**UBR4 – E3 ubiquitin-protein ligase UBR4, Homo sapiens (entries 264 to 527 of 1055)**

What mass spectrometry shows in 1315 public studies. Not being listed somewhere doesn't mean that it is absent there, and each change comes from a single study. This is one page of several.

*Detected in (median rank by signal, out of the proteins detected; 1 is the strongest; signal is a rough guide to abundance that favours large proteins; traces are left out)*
  PSN1 cells — no. 1000 of 8900 (1 study)
  premotor cortex — no. 680 of 3700 (1 study)
  endometrium — no. 700 of 4000 (1 study)
  SaOS-2 cells — no. 820 of 5400 (2 studies, 110 to 1500)
  NCI-H660 cells — no. 1100 of 9500 (1 study)
  nasal mucosa — no. 700 of 4000 (1 study)
  HCT116 cells — no. 820 of 5300 (33 studies, middle half 570 to 1100)
  C-28/I2 cells — no. 700 of 3800 (1 study)
  CA1 region of hippocampus — no. 830 of 5300 (1 study)
  breast — no. 880 of 5900 (3 studies, 360 to 1000)
  U2OS cells — no. 820 of 5000 (19 studies, middle half 530 to 1400)
  skin-derived mast cells — no. 740 of 4100 (1 study)
  U251 cells — no. 860 of 5400 (3 studies, 310 to 1900)
  trophoblast stem cells — no. 850 of 5200 (2 studies, 210 to 1500)
  gastric cancer cell lines — no. 1000 of 7500 (1 study)
  LX-2 cells — no. 1000 of 7300 (2 studies, 860 to 1200)
  Jurkat cells — no. 930 of 6200 (17 studies, middle half 730 to 1400)
  umbilical vein endothelial cells — no. 890 of 5600 (4 studies, 530 to 1900)
  DLD-1 cells — no. 730 of 3800 (9 studies, middle half 630 to 860)
  hippocampal graft (Homo sapiens with Mus musculus) — no. 1000 of 7600 (1 study)
  OVCAR-8 cells — no. 930 of 6000 (3 studies, 88 to 1000)
  CHP-212 cells — no. 520 of 1900 (1 study)
  lymphoma cell lines — no. 1100 of 9100 (1 study)
  melanoma — no. 1000 of 7300 (3 studies, 530 to 2700)
  WPMY-1 cells — no. 660 of 3100 (1 study)
  peripheral blood AML blasts — no. 900 of 5500 (1 study)
  RMG-1 cells — no. 610 of 2500 (1 study)
  sperm — no. 770 of 4000 (7 studies, 75 to 1800)
  SW620 cells — no. 980 of 6500 (5 studies, 580 to 2800)
  blood neutrophils — no. 760 of 3900 (8 studies, middle half 640 to 1100)
  MO3.13 cells — no. 630 of 2600 (2 studies, 520 to 740)
  low-grade serous ovarian carcinoma cell lines — no. 920 of 5500 (1 study)
  22Rv1 cells — no. 890 of 5100 (8 studies, middle half 540 to 1500)
  SW1463 cells — no. 1200 of 8600 (1 study)
  heart left ventricle — no. 810 of 4300 (4 studies, 450 to 2100)
  HepaRG cells — no. 600 of 2400 (1 study)
  stem cell-derived cardiomyocyte aggregates — no. 780 of 4000 (1 study)
  SW480 cells — no. 1000 of 6700 (8 studies, middle half 630 to 1800)
  92-1 cells — no. 680 of 2900 (1 study)
  patient-derived tumoroids — no. 1000 of 6600 (1 study)
  NCI-H1650 cells — no. 730 of 3300 (1 study)
  VL-17A cells — no. 990 of 6100 (1 study)
  NT2 cells — no. 990 of 6100 (2 studies, 710 to 1300)
  brain microvascular endothelial cells — no. 890 of 4900 (5 studies, 700 to 1400)
  MDA-MB-231 cells — no. 840 of 4300 (36 studies, middle half 460 to 1400)
  entorhinal cortex — no. 890 of 4800 (1 study)
  pelvis — no. 940 of 5400 (1 study)
  blood platelets — no. 650 of 2600 (4 studies, 98 to 1300)
  glioma stem cells — no. 1100 of 7000 (3 studies, 630 to 1300)
  ACHN cells — no. 760 of 3400 (1 study)
  KMS-34 cells — no. 890 of 4700 (1 study)
  HepAD38 cells — no. 860 of 4400 (1 study)
  Expi293F cells — no. 760 of 3400 (1 study)
  DKFZ-BT40 cells — no. 980 of 5600 (1 study)
  A549 cells — no. 1000 of 6200 (29 studies, middle half 440 to 1400)
  ECRF24 cells — no. 760 of 3300 (1 study)
  peripheral blood leukemia cells — no. 990 of 5600 (3 studies, 980 to 1100)
  triple-negative breast cancer cells — no. 630 of 2300 (1 study)
  OV81.2 cells — no. 1100 of 7200 (1 study)
  circulating osteoprogenitor cells — no. 710 of 2900 (1 study)
  astrocytes (Homo sapiens with Severe acute respiratory syndrome coronavirus 2) — no. 990 of 5600 (1 study)
  HPAF-II cells — no. 830 of 3800 (2 studies, 580 to 1100)
  MD55A3 cells — no. 1200 of 7700 (1 study)
  esophagus — no. 1000 of 5800 (3 studies, 620 to 1500)
  A375 cells — no. 1000 of 5800 (15 studies, middle half 600 to 1400)
  Panc-1 cells — no. 1000 of 5600 (8 studies, middle half 670 to 1400)
  platelets — no. 780 of 3300 (6 studies, 420 to 2000)
  Huh7 cells — no. 1200 of 7300 (10 studies, middle half 930 to 1700)
  NUGC cells — no. 650 of 2200 (1 study)
  glioblastoma cells — no. 1100 of 6800 (4 studies, 180 to 1700)
  MKN cells — no. 640 of 2200 (1 study)
  143B cells — no. 920 of 4500 (1 study)
  SK-BR-3 cells — no. 1000 of 5600 (3 studies, 78 to 2100)
  KCNR cells — no. 1300 of 8700 (1 study)
  SK-MEL-239 cells — no. 940 of 4700 (1 study)
  Calu-3 cells — no. 1200 of 7400 (2 studies, 470 to 1900)
  RPMI-8226 cells — no. 960 of 4900 (3 studies, 620 to 2000)
  LN-229 cells — no. 620 of 2000 (2 studies, 450 to 780)
  Ishikawa cells — no. 1000 of 5400 (2 studies, 310 to 1700)
  ovarian carcinoma — no. 920 of 4400 (1 study)
  macrophages — no. 840 of 3600 (2 studies, 520 to 1200)
  activated CD4+ T cells — no. 820 of 3400 (1 study)
  iPSC-derived cortical neurons — no. 1000 of 5500 (2 studies, 120 to 2000)
  induced neurons — no. 1100 of 5900 (5 studies, 360 to 1500)
  KM12 cells — no. 1000 of 5500 (2 studies, 460 to 1600)
  451Lu cells — no. 900 of 4000 (1 study)
  HMy2.C1R cells — no. 1300 of 7700 (1 study)
  HT-29 cells — no. 1200 of 7100 (6 studies, 170 to 2800)
  H441 cells — no. 1300 of 7700 (2 studies, 1200 to 1300)
  HFE cells — no. 590 of 1700 (1 study)
  CD4+ T cells — no. 1300 of 7700 (3 studies, 1100 to 3200)
  Mast97 cells — no. 1400 of 8700 (1 study)
  gingival fibroblasts (Homo sapiens with Human alphaherpesvirus 1) — no. 1000 of 5200 (1 study)
  induced regulatory T cells — no. 860 of 3500 (1 study)
  MFM223 and MDA-MB-231 cells — no. 1200 of 6900 (1 study)
  HUVEC — no. 1100 of 6000 (7 studies, 660 to 2200)
  HPB-ALL cells — no. 830 of 3200 (1 study)
  OCI-AML3 cells — no. 1000 of 5100 (2 studies, 560 to 1500)
  pluripotent stem cell-derived neurons — no. 930 of 4100 (1 study)
  OECM-1 cells — no. 1200 of 6700 (1 study)
  oocytes — no. 640 of 1900 (1 study)
  T47D cells — no. 950 of 4200 (8 studies, middle half 520 to 2000)
  SW48 cells — no. 860 of 3400 (1 study)
  myoblasts — no. 770 of 2700 (2 studies, 610 to 920)
  Burkitt lymphoma tumor — no. 1000 of 4900 (1 study)
  BT-474 cells — no. 1100 of 5800 (4 studies, 77 to 1600)
  fibroblasts — no. 1100 of 5700 (6 studies, 110 to 2200)
  LS174T cells — no. 1000 of 4700 (2 studies, 880 to 1200)
  A549 cells (Homo sapiens with Severe acute respiratory syndrome coronavirus 2) — no. 950 of 4100 (4 studies, 400 to 1100)
  iPSC-derived neurons — no. 1200 of 6800 (6 studies, 870 to 1800)
  NB4 cells — no. 1000 of 4900 (2 studies, 620 to 1500)
  NCI-H1975 cells — no. 1100 of 5500 (2 studies, 760 to 1500)
  3D bone model — no. 870 of 3300 (1 study)
  LOUCY cells — no. 910 of 3600 (1 study)
  SUP-T1 cells — no. 850 of 3100 (1 study)
  BT40 cells — no. 1000 of 4600 (1 study)
  SH-SY5Y cells — no. 1300 of 7100 (15 studies, middle half 690 to 1600)
  MIA PaCa-2 cells — no. 1100 of 5200 (12 studies, middle half 440 to 1400)
  MOLT-16 cells — no. 890 of 3400 (1 study)
  astrocytes (Homo sapiens with Human immunodeficiency virus 1 with Severe acute respiratory syndrome coronavirus 2) — no. 1100 of 5600 (1 study)
  thyroid — no. 700 of 2100 (2 studies, 400 to 1000)
  MAST109 cells — no. 1400 of 8700 (1 study)
  P12-ICHIKAWA cells — no. 890 of 3300 (1 study)
  HEK293T cells (Homo sapiens with Human immunodeficiency virus 1) — no. 460 of 880 (1 study)
  HT-1080 cells — no. 1100 of 5000 (5 studies, 210 to 1800)
  foreskin fibroblasts — no. 850 of 3000 (3 studies, 120 to 1000)
  A549-ACE2 cells (Homo sapiens with Severe acute respiratory syndrome coronavirus 2) — no. 1200 of 5700 (3 studies, 99 to 1400)
  DKFZ-BT66 cells — no. 1200 of 5700 (1 study)
  SEM cells — no. 1400 of 8100 (1 study)
  MEG-01 cells — no. 1300 of 7300 (2 studies, 1200 to 1500)
  vertebra — no. 1200 of 5700 (1 study)
  PEER cells — no. 910 of 3400 (1 study)
  A549-ACE2 cells — no. 1200 of 5700 (3 studies, 100 to 1400)
  VM-Cub-1 cells — no. 770 of 2400 (1 study)
  HCT-15 cells — no. 1200 of 5400 (1 study)
  NCH82 cells — no. 810 of 2600 (1 study)
  THP-1 macrophages — no. 1100 of 4800 (8 studies, middle half 610 to 1700)
  293T cells — no. 1200 of 5400 (2 studies, 910 to 1400)
  astrocytes — no. 1000 of 4000 (3 studies, 970 to 1400)
  intestine — no. 820 of 2600 (1 study)
  midbrain organoids — no. 1100 of 4400 (2 studies, 430 to 1700)
  colon goblet cells — no. 1300 of 6800 (1 study)
  SeAx cells — no. 950 of 3500 (1 study)
  imBMEP-A cells — no. 960 of 3500 (1 study)
  KARPAS-45 cells — no. 940 of 3400 (1 study)
  RT-112 cells — no. 820 of 2600 (2 studies, 310 to 1300)
  pancreas — no. 1100 of 4500 (5 studies, 930 to 2000)
  CCRF-CEM cells — no. 990 of 3600 (1 study)
  bone marrow plasma cells — no. 1200 of 4900 (2 studies, 260 to 2000)
  RD cells — no. 1400 of 7700 (2 studies, 1300 to 1600)
  pancreatic tumor — no. 1200 of 5100 (2 studies, 640 to 1700)
  HAP1 cells — no. 1400 of 7000 (12 studies, middle half 370 to 1900)
  HSB-2 cells — no. 960 of 3300 (1 study)
  OE33 cells — no. 1100 of 4600 (2 studies, 480 to 1800)
  bone marrow mesenchymal progenitor cells — no. 980 of 3500 (1 study)
  UMRC-2 cells — no. 830 of 2400 (1 study)
  adipose tissue mast cells — no. 920 of 3000 (1 study)
  RPTEC/TERT1 cells — no. 980 of 3300 (2 studies, 920 to 1000)
  honeycomb cyst airway — no. 1000 of 3500 (1 study)
  HEK293T cells (Homo sapiens with Human immunodeficiency virus 2) — no. 490 of 820 (1 study)
  kidney tubules — no. 1200 of 5000 (1 study)
  Huh7 cells (Homo sapiens with Severe acute respiratory syndrome coronavirus 2) — no. 1300 of 5900 (2 studies, 1000 to 1600)
  MM.1S cells — no. 1300 of 5600 (8 studies, middle half 840 to 1700)
  HPAC cells — no. 840 of 2400 (3 studies, 280 to 1100)
  MKN45 cells — no. 850 of 2400 (1 study)
  SK-MEL-147 cells — no. 1500 of 8000 (1 study)
  cholangiocytes — no. 1500 of 7500 (1 study)
  RPE1 cells — no. 1100 of 3800 (4 studies, 480 to 1100)
  CFPAC-1 cells — no. 820 of 2200 (2 studies, 800 to 840)
  neural stem cell spheroids — no. 900 of 2600 (1 study)
  MelJuSo cells — no. 1200 of 5000 (2 studies, 670 to 1800)
  adipocytes — no. 1100 of 3700 (2 studies, 240 to 1900)
  adrenal gland — no. 1500 of 6900 (2 studies, 1300 to 1600)
  A549-ACE2 cells (Homo sapiens with Severe acute respiratory syndrome-related coronavirus) — no. 1300 of 5700 (1 study)
  ALL-SIL cells — no. 1000 of 3300 (1 study)
  bronchial epithelial cells — no. 1100 of 3700 (3 studies, 570 to 1400)
  mature monocyte-derived dendritic cells — no. 1100 of 3800 (1 study)
  HEK293T cells — no. 1300 of 5600 (40 studies, middle half 720 to 2000)
  CD3+ T cells — no. 990 of 3100 (1 study)
  T cells — no. 1200 of 4200 (6 studies, 670 to 1600)
  HaCaT cells — no. 1300 of 4900 (6 studies, 360 to 2000)
  neuroblastoma cells — no. 940 of 2700 (2 studies, 890 to 990)
  THP-1 cells (Homo sapiens with Mycobacterium marinum) — no. 1000 of 3100 (1 study)
  T24 cells — no. 1200 of 4400 (4 studies, 100 to 1600)
  iPSC-derived cardiomyocyte differentiation culture — no. 1200 of 4400 (1 study)
  CaOV3 cells — no. 1300 of 5000 (1 study)
  neutrophils — no. 1000 of 3100 (4 studies, 900 to 2300)
  HEK293 cells — no. 1400 of 6000 (46 studies, middle half 1100 to 2100)
  induced hepatocytes — no. 1400 of 5900 (1 study)
  iPSC-derived podocytes — no. 1100 of 3400 (1 study)
  QBI-293 cells — no. 1500 of 7000 (1 study)
  A2780 cells — no. 1600 of 7300 (3 studies, 1300 to 1900)
  BT-20 cells — no. 1400 of 6000 (2 studies, 210 to 2700)
  epithelial cells — no. 990 of 2900 (1 study)
  HFE145 cells — no. 910 of 2400 (1 study)
  Flp-In 293 cells — no. 1600 of 7700 (1 study)
  cultured adipocytes — no. 1400 of 6000 (1 study)
  podocytes — no. 970 of 2700 (2 studies, 940 to 990)
  regulatory T cells — no. 1000 of 3100 (1 study)
  H1299 cells — no. 1600 of 7300 (3 studies, 830 to 1700)
  conventional CD4+ T cells — no. 1000 of 3000 (1 study)
  skull — no. 1200 of 4200 (2 studies, 1200 to 1300)
  coronary artery smooth muscle cells — no. 1100 of 3600 (2 studies, 1100 to 1200)
  DU145 cells — no. 1500 of 6200 (2 studies)
  adrenal medulla — no. 930 of 2400 (1 study)
  mature monocyte-derived dendritic cells (Homo sapiens with human herpesvirus 2) — no. 1200 of 3800 (1 study)
  MCF-7 cells — no. 1300 of 4600 (32 studies, middle half 590 to 2100)
  skin fibroblasts — no. 1200 of 3900 (8 studies, middle half 520 to 1700)
  monocyte-derived mature dendritic cells — no. 1200 of 3900 (1 study)
  brain — no. 1300 of 4500 (4 studies, 630 to 2100)
  HFF-1 cells — no. 1300 of 4700 (4 studies, 490 to 2200)
  KM12SM cells — no. 1600 of 6700 (1 study)
  limbal epithelial stem cells — no. 1200 of 4100 (1 study)
  cerebral cortex — no. 1400 of 5500 (5 studies, 630 to 2000)
  Capan-2 cells — no. 950 of 2400 (3 studies, 520 to 1100)
  hCMEC/D3 cells — no. 1400 of 5500 (2 studies, 1100 to 1800)
  pluripotent stem cells — no. 1500 of 5600 (1 study)
  SK-N-SH cells (Homo sapiens with Severe acute respiratory syndrome coronavirus 2) — no. 1300 of 4600 (1 study)
  skin mast cells — no. 1100 of 2900 (1 study)
  cerebral organoids — no. 1500 of 6100 (6 studies, 680 to 2000)
  low-density neutrophils — no. 1100 of 3200 (1 study)
  monocyte-derived mature dendritic cells (Homo sapiens with Human alphaherpesvirus 2) — no. 1200 of 3900 (1 study)
  SK-MEL-2 cells — no. 1600 of 6600 (1 study)
  monocytes (Homo sapiens with Zika virus) — no. 1000 of 2800 (1 study)
  cardiac fibroblasts — no. 970 of 2400 (1 study)
  lung tumor — no. 1400 of 4700 (5 studies, 250 to 3400)
  Caki-1 cells — no. 1000 of 2800 (2 studies, 750 to 1300)
  intermediate monocytes — no. 1300 of 4100 (1 study)
  trophectoderm-like cells — no. 1800 of 8600 (1 study)
  pancreatic islets — no. 1400 of 4700 (3 studies, 390 to 1800)
  iPSC-derived microglia — no. 1600 of 6500 (3 studies, 260 to 1900)
  colon mucosa — no. 1200 of 3700 (4 studies, 860 to 1600)
  HPDE cells — no. 1000 of 2500 (1 study)
  THP-1 cells — no. 1400 of 4600 (18 studies, middle half 710 to 2000)
  HEK293 Flp-In cells — no. 1900 of 8400 (1 study)
  pancreatic tumor epithelium — no. 1100 of 3200 (1 study)
  liver — no. 1400 of 4700 (18 studies, middle half 1000 to 2200)
  cardiac organoids — no. 1500 of 5200 (2 studies, 1400 to 1600)
  EBC-1 cells — no. 1400 of 5000 (2 studies, 1300 to 1600)
  iPSC-derived cardiomyocytes — no. 1400 of 4600 (8 studies, middle half 1200 to 1700)
  paraganglioma — no. 1200 of 3500 (1 study)
  meningioma — no. 940 of 2100 (1 study)
  colon — no. 1300 of 4400 (7 studies, 600 to 1800)
  HepG2 cells — no. 1600 of 5800 (21 studies, middle half 800 to 2000)
  neural stem cells — no. 1900 of 8400 (2 studies, 1600 to 2200)
  colorectal tumor — no. 1300 of 4000 (5 studies, 1200 to 3200)
  PL45 cells — no. 1000 of 2500 (1 study)
  Ramos cells — no. 1400 of 4500 (5 studies, 520 to 2100)
  kidney — no. 1300 of 3900 (5 studies, 530 to 1900)
  iPSC-derived astrocytes — no. 1700 of 6800 (4 studies, 1400 to 2000)
  skin dermal-epidermal junction — no. 640 of 920 (1 study)
  T-REx-293 cells — no. 1800 of 7100 (2 studies, 950 to 2600)
  VCaP cells — no. 1700 of 6300 (2 studies, 650 to 2700)
  right atrium — no. 1500 of 5200 (2 studies, 880 to 2200)
  blood outgrowth endothelial cells — no. 1900 of 8300 (1 study)
  AMO-1 cells — no. 1300 of 3900 (2 studies, 1300 to 1400)
  internal thoracic artery endothelial cells — no. 1200 of 3000 (1 study)
  LPS141 cells — no. 1700 of 6600 (1 study)
  SK-N-BE(2) cells — no. 1700 of 6600 (2 studies, 700 to 2700)
  MV4-11 cells — no. 1700 of 6700 (5 studies, 610 to 2900)
  bone marrow mesenchymal stromal cells — no. 1500 of 4800 (2 studies, 630 to 2300)
  CD34+ bone marrow cells — no. 1400 of 4100 (1 study)
  neuroepithelial stem cells — no. 1200 of 3200 (1 study)
  bronchoalveolar lavage fluid — no. 1500 of 4600 (1 study)